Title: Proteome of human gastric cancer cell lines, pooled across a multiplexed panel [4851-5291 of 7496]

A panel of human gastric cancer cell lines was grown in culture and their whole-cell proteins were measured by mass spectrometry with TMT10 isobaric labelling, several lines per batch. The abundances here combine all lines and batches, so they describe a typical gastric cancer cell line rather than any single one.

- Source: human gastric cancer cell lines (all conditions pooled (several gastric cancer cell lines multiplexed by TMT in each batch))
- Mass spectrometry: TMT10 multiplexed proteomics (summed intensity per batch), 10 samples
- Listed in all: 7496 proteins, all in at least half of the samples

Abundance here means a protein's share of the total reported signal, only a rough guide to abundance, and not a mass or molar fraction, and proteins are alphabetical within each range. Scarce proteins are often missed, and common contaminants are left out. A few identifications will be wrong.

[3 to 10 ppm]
- AAMDC
- ABCD1
- ACE2
- ACP6
- ACTR5
- AFF4
- AKT1S1
- ALAD
- ALAS1
- ALG8
- ALG9
- ALPG
- AMFR
- ANKS1A
- ANKZF1
- AP1G2
- APOBEC3C
- ARG2
- ARHGEF11
- ARIH2
- ARL6IP4
- ARL6IP6
- ARLN
- ARMH3
- ARNT
- ARRDC1
- ARSL
- ASCC1
- ASF1B
- AURKB
- BAD
- BAG1
- BAG4
- BAK1
- BCL2L15
- BCR
- BET1L
- BLOC1S1
- BLOC1S3
- C15orf40
- C18orf32
- C19orf47
- C1orf198
- C2CD5
- C6orf47
- CACTIN
- CAVIN2
- CBR4
- CBS
- CBX4
- CCDC186
- CCDC90B
- CD38
- CD99
- CDA
- CDCA7L
- CEACAM1
- CEMIP
- CEP164
- CEP170B
- CEP78
- CHEK1
- CIAO2A
- CIZ1
- CLASRP
- CLP1
- CLRN3
- CNOT4
- COL18A1
- COL5A2
- COL6A2
- COL6A3
- COMMD1
- COMMD6
- CORO2A
- COX11
- COX16
- CRELD1
- CRIPT
- CTBS
- CWC25
- CYBC1
- CYFIP2
- CYTH1
- DCAKD
- DCBLD2
- DEGS1
- DHRS11
- DHX57
- DNAJC15
- DNAJC16
- DNAJC17
- DNAJC21
- DOLPP1
- DPCD
- DPH2
- DPH5
- DSCC1
- DSN1
- DUSP11
- EBAG9
- EIF4ENIF1
- ELL
- ELP3
- ENOSF1
- EOGT
- EPB41L3
- ERCC6
- ERI1
- ESPN
- EXOC6B
- F8A1
- FADS2
- FAM111B
- FAM20B
- FAM3D
- FAM83D
- FARP1
- FBXL20
- FBXO3
- FCF1
- FCGRT
- FDX2
- FHL1
- FITM2
- FLVCR1
- FMC1
- FRYL
- FTSJ1
- FZD6
- GALNS
- GDAP2
- GDPD1
- GGPS1
- GGT1/GGT3P/GGT2P
- GLCE
- GMEB2
- GOLPH3L
- GOLT1B
- GPAT4
- GPRIN3
- GSKIP
- GSPT2
- GTF2A1
- GTF2H3
- GUF1
- HABP4
- HDDC3
- HDGFL3
- HECTD3
- HIKESHI
- HIRIP3
- HLA-DRB1
- HNF4A
- HOMER3
- HOOK3
- IAH1
- ICMT
- IFIT5
- IFT25
- IGFBP2
- INTS15
- ISCA1
- ISCA2
- ITFG1
- IVNS1ABP
- JMJD1C
- KIAA0319L
- KIF15
- KIF3B
- LAGE3
- LAMB2
- LGALSL
- LHPP
- LLGL1
- LMTK2
- LPCAT4
- LPGAT1
- LRRC8E
- LRRFIP2
- LSM1
- LTBR
- LUC7L
- MAN1A1
- MANBA
- MARCHF5
- MARK3
- MBLAC2
- MED25
- MED27
- METTL1
- METTL13
- METTL14
- METTL26
- METTL2B
- METTL9
- MIER1
- MISP3
- MLKL
- MLST8
- MLYCD
- MPC2
- MPZL2
- MRPL55
- MSRA
- MSRB2
- MTFR1
- MTIF3
- MTM1
- MTO1
- MTTP
- MXRA7
- MYCBP2
- MYEF2
- MYO19
- MYO1G
- MYO5C
- MYO9B
- NAA40
- NCBP2AS2
- NCDN
- NCS1
- NECAP1
- NEPRO
- NFATC2IP
- NFYB
- NGLY1
- NHSL1
- NOL3
- NOTCH3
- NQO2
- NR2F6
- NRF1
- NSMCE1
- NUDT8
- NUP42
- OCRL
- OPTN
- OSTM1
- OTUD4
- OXR1
- PACS1
- PARP9
- PCSK9
- PDRG1
- PDSS2
- PDXP
- PEG10
- PHC3
- PHLDA1
- PIK3R1
- PLA2G15
- PLAU
- PLD1
- PLLP
- PLXNA2/PLXNA4
- PMF1
- POFUT2
- POLE
- POLE4
- POLR1F
- POP7
- PPIP5K2
- PPOX
- PPP1R21
- PPP2CB
- PRAF2
- PRKACB
- PRODH
- PROM1
- PRPF18
- PRR15
- PRR15L
- PRTFDC1
- PRUNE1
- PTBP2
- PTGR2
- PTGR3
- PUDP
- PUSL1
- RAB2B
- RAB31
- RAB3A
- RAB8B
- RABEP1
- RABGEF1
- RAC2
- RAD54L2
- RALGAPB
- RAPH1
- RBMX2
- RCE1
- RCN3
- RCOR3
- RELL1
- REPIN1
- RFX5
- RHOB
- RIOK1
- RIOK3
- RIPK2
- RNASEH2B
- RNASEH2C
- RNF170
- RPS6KB2
- RUNX1
- SAAL1
- SACS
- SAMD9
- SC5D
- SCLY
- SCRN2
- SDE2
- SEC11C
- SEPHS2
- SERPINB2
- SETD2
- SFT2D2
- SFT2D3
- SGPP1
- SH3PXD2B
- SHROOM3
- SIN3B
- SIRT5
- SLBP
- SLC19A1
- SLC20A2
- SLC25A17
- SLC25A40
- SLC35E1
- SLC35F2
- SLC35F6
- SLC44A4
- SLC67A1
- SLFN5
- SMAD5/SMAD1
- SMAP2
- SMG1
- SMG9
- SNF8
- SORL1
- SPAG1
- SPAST
- SPC24
- SPG21
- SPINK1
- SRA1
- SRGAP3
- SSBP4/SSBP2
- STX10
- SULT1A1/SULT1A2
- SVIP
- SYK
- SYNJ1
- SYS1
- TAF12
- TAF2
- TAF5
- TAF6L
- TAF7
- TANC2
- TAOK2
- TBC1D10A
- TBC1D24
- TBC1D8B
- TCEA3
- TDRKH
- TEFM
- TENT4B
- TFAP4
- TGFBI
- THAP12
- THEM4
- THG1L
- TIMELESS
- TLCD1
- TMEM115
- TMEM126B
- TMEM160
- TMEM19
- TMEM223
- TMEM45B
- TNC
- TNFAIP2
- TNFRSF10A
- TOM1L2
- TONSL
- TOPAZ1
- TPPP
- TPRG1L
- TRABD
- TRAF6
- TRAPPC6B
- TRAPPC8
- TRIM32
- TRMT61B
- TSPAN14
- TTI1
- TTI2
- TTK
- TUBGCP4
- TYW1/TYW1B
- UAP1L1
- UBE2Q1
- UBIAD1
- UBP1
- UBR1
- UBXN6
- USH1C
- USP22
- USP34
- USP36
- USP6NL
- VANGL1
- VMA22
- VMP1
- VRK2
- VRK3
- WASHC3
- WDR45B
- WIPI2
- XIRP2
- YIPF6
- ZBTB7B
- ZC3H7A
- ZC3HAV1L
- ZCCHC9
- ZDHHC3
- ZFC3H1
- ZFP64
- ZFYVE19
- ZMIZ2
- ZMYND11
- ZNF143
- ZNF451
- ZNF574
- ZNF609
- ZNF706
- ZNF768
- ZNF800
- ZWILCH